== Negative-mode metabolites in blood plasma of 6-month-old human infants ==

Plasma was drawn at 6 months of age from children born to mothers in a pregnancy trial. The mothers took daily fish oil (rich in EPA and DHA) or olive oil placebo capsules from mid-pregnancy until a week after birth, and children from both arms are pooled here. Metabolites were measured by untargeted reversed-phase LC-MS/MS in negative ion mode, which favours acidic compounds such as fatty acids, bile acids and sulfated conjugates.

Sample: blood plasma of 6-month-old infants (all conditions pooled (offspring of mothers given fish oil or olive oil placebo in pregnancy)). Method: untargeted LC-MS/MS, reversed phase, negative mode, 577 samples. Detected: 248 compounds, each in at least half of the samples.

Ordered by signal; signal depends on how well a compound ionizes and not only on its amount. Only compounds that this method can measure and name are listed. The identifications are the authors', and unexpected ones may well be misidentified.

name	detected in
Oleic acid or Vaccenic acid	577/577
Palmitic acid	577/577
Linoleic acid	577/577
Stearic acid	577/577
Citric acid	577/577
Myristic acid	577/577
Palmitoleic acid	577/577
FA 12:0	577/577
1,5-Anhydroglucitol	577/577
Uric acid	577/577
FA 18:3	577/577
Arachidonic acid	577/577
DHA	577/577
Aconitic acid	577/577
4-Methyl-2-oxopentanoic acid	577/577
Histidine	577/577
Sulfate	577/577
FA 10:0	577/577
Glycochenodeoxycholic acid	577/577
Pyroglutamic acid	577/577
3-Methyl-2-oxopentanoic acid	577/577
FA 20:1	577/577
Pentadecanoic acid	577/577
FA 17:0	577/577
Malic acid	577/577
Oxalic acid	577/577
2-Hydroxypalmitic acid	577/577
FA 20:3	577/577
FA 20:0	577/577
FA 14:1	577/577
Taurochenodeoxycholic acid	577/577
FA 8:0	577/577
Phenol sulfate	577/577
Hydroxy-CMPF	577/577
FA 20:2	577/577
CMPF	577/577
Pyruvic acid	577/577
LPC 16:0	577/577
FA 22:4	566/577
p-Cresol sulfate	577/577
Uridine	577/577
15-Methylpalmitic acid	561/577
FA 22:5	577/577
FA 17:1	577/577
Indoxyl sulfate	577/577
Pseudouridine	577/577
Indolelactic acid	577/577
Octadecenedioic acid	577/577
2-Hydroxystearic acid	577/577
FA 11:1	577/577
Taurocholenate sulfate	577/577
Pantothenic acid	577/577
Glycocholenic acid sulfate	577/577
3-Methyl-2-oxobutanoic acid	577/577
Tartronic acid	576/577
Hippuric acid	577/577
EPA	577/577
FA 22:1	577/577
Succinic acid	576/577
3-(4-Hydroxyphenyl)lactic acid	577/577
Glycocholic acid	577/577
FA 19:1	577/577
N1-Methyl-2-pyridone-5-carboxamide	577/577
3-Carboxy-4-methyl-5-pentyl-2-furanpropionic acid	577/577
3-Hydroxyoctanoic acid	577/577
FA 12:1	576/577
16alpha-Hydroxy-DHEA 3-sulfate	575/577
Chenodeoxycholic acid	576/577
MG 18:1	575/577
Hypoxanthine	577/577
Glycochenodeoxycholic acid sulfate	571/577
MG 16:0	517/577
Taurocholic acid	577/577
LPI 20:4	577/577
Glycerol	577/577
Pregnenediol sulfate	577/577
MG 14:0	572/577
3-Hydroxydecanoic acid	577/577
Phenylacetylglutamine	577/577
MG 16:1	577/577
4-Hydroxychlorothalonil	577/577
5,6-Dihydrouridine	577/577
2-Hydroxydecanoic acid	577/577
3-Hydroxyoleic acid	563/577
Nonadecanoic acid	577/577
Androstenediol disulfate	577/577
N-Acetylthreonine	577/577
Dodecanedioic acid	577/577
Indoleacetic acid	577/577
MG 18:2	577/577
FA 16:2	577/577
2-Hydroxyoleic acid	476/577
5-Bromotryptophan	577/577
Pregnenolone sulfate	576/577
4-Vinylphenol sulfate	568/577
21-Hydroxypregnenolone disulfate	575/577
FA 12:2	577/577
LPI 18:0	577/577
7alpha-Hydroxy-3-oxo-4-cholestenoic acid	577/577
4-Pyridoxic acid	577/577
Catechol sulfate	572/577
Phenyllactic acid	577/577
N-Formylmethionine	577/577
Phytanic acid	576/577
LPI 18:2	577/577
16-Hydroxypalmitic acid	577/577
Octadecadienedioic acid	575/577
13-HODE or 9-HODE	576/577
LPE 18:0	577/577
Stearidonic acid	575/577
4-Allylphenol sulfate	568/577
Hexadecanedioic acid	577/577
5-Methyluridine	577/577
3-Hydroxyhexanoic acid	577/577
9-Hydroxystearic acid	567/577
2-Hydroxynervonic acid	556/577
3-Hydroxyisovaleric acid	576/577
FA 22:2	577/577
17-Methylstearic acid	576/577
Perfluorooctanesulfonic acid	577/577
MG 18:3	559/577
3-Hydroxydodecanoic acid	577/577
DHEA sulfate	577/577
LPI 18:1	577/577
Tetradecanedioic acid	577/577
Methyl 4-hydroxybenzoate sulfate	567/577
Cortisol	577/577
Glycohyocholic acid	577/577
N-Acetylmethionine	577/577
Perfluorooctanoic acid	577/577
Octadecanedioic acid	574/577
5alpha-Pregnane-3beta,20alpha-diol disulfate	569/577
4-Ethylphenyl sulfate	564/577
Valylglycine	569/577
FA 6:0	406/577
Isoleucylglycine	577/577
O-Sulfotyrosine	577/577
gamma-Glutamylleucine	577/577
Cholic acid	576/577
Glycoursodeoxycholic acid	576/577
3beta,7alpha-Dihydroxy-5-cholestenoic acid	577/577
Hyocholic acid	573/577
7-Methylguanine	577/577
Kynurenic acid	577/577
Taurohyocholic acid	570/577
3beta-Hydroxy-5-cholestenoic acid	577/577
LPI 16:0	576/577
FA 16:1;DC	577/577
N-delta-Acetylornithine	577/577
Thyroxine	577/577
N-Acetyltaurine	577/577
2-Hydroxyoctanoic acid	577/577
gamma-CEHC	577/577
Eicosanedioic acid	577/577
2-Hydroxymyristic acid	517/577
4-Methoxyphenol sulfate	574/577
N-Acetyl-2-aminooctanoic acid	577/577
Sebacic acid	577/577
4-Hydroxyhippuric acid	577/577
C-Glycosyltryptophan	577/577
Cortisone	577/577
N6-Acetyllysine	576/577
N-Acetyl-beta-alanine	577/577
17alpha-Hydroxypregnenolone 3-sulfate	566/577
2-Hydroxy-3-methylvaleric acid	577/577
FA 16:3	511/577
beta-Citrylglutamic acid	577/577
LPG 18:1	436/577
N-Acetylphenylalanine	577/577
S-Methylcysteine	540/577
Tartaric acid	485/577
MG 20:3	555/577
4-Methylcatechol sulfate	570/577
N-Palmitoylserine	450/577
gamma-Glutamylvaline	577/577
4-Hydroxyphenylpyruvic acid	573/577
FA 24:6	400/577
Azelaic acid	560/577
3,4-Methyleneheptanoic acid	520/577
N-Acetylvaline	577/577
Hexanoylglutamine	575/577
2-Hydroxylauric acid	560/577
Guaiacol sulfate	553/577
2-Hydroxyisocaproic acid	577/577
Dopamine 3-O-sulfate	577/577
2-Hydroxyarachidic acid	574/577
N-Palmitoylglycine	577/577
9,10-DiHOME	548/577
2-Hydroxybehenic acid	555/577
gamma-Glutamylmethionine	572/577
2-Aminophenol sulfate	514/577
Glycolithocholic acid sulfate	554/577
FA 7:0	408/577
21-Hydroxypregnenolone monosulfate	555/577
6-Hydroxyindole sulfate	545/577
Vanillylmandelic acid	569/577
N-Oleoylserine	576/577
Taurolithocholic acid 3-sulfate	506/577
N-Acetylisoleucine	577/577
LPG 18:2	577/577
gamma-Glutamyltyrosine	545/577
Phenylpyruvic acid	577/577
LPG 16:0	576/577
2-Aminooctanoic acid	577/577
Suberic acid	523/577
Docosanedioic acid	547/577
6-Oxopiperidine-2-carboxylic acid	513/577
N6-Carbamoylthreonyladenosine	577/577
gamma-Glutamylisoleucine	577/577
N-Acetylleucine	577/577
Inosine	562/577
Glycochenodeoxycholic acid glucuronide	489/577
N-Oleoyltaurine	553/577
N-Acetyltryptophan	577/577
N4-Acetylcytidine	547/577
N-Acetylcarnosine	489/577
5-Hydroxyhexanoic acid	517/577
alpha-CEHC sulfate	507/577
N-Formylanthranilic acid	575/577
Dihydrothymine	576/577
Tauroursodeoxycholic acid	418/577
12,13-DiHOME	440/577
N-Acetyltyrosine	573/577
3-Hydroxypyridine sulfate	521/577
Salicyluric acid	418/577
Vanillactic acid	574/577
2'-O-Methyluridine	577/577
LPG 18:0	477/577
N-Stearoylserine	509/577
N2-Methylguanosine	545/577
N-Formylphenylalanine	559/577
Tyramine O-sulfate	521/577
gamma-Glutamyltryptophan	541/577
Leucylglycine	577/577
1-Methylinosine	531/577
Thymol sulfate	454/577
5alpha-Pregnane-3beta,20alpha-diol monosulfate	470/577
3,4-Methyleneheptanoylcarnitine	430/577
S-Adenosylhomocysteine	566/577
Valylglutamine	503/577
Indole-3-carboxylic acid	576/577
N-Stearoyltaurine	393/577
Acisoga	516/577
3-Methoxytyramine sulfate	521/577
N6-Methyladenosine	472/577
Isovalerylglycine	400/577
Xanthurenic acid	412/577
2-Aminoheptanoic acid	437/577

Non-esterified fatty acids dominate, led by oleic, palmitic, linoleic and stearic acids. Citrate, conjugated bile acids such as glycochenodeoxycholate, and microbial or dietary phenol sulfates also appear. The omega-3 fatty acids DHA and EPA are detected, as are environmental chemicals such as the perfluorinated compounds PFOS and PFOA.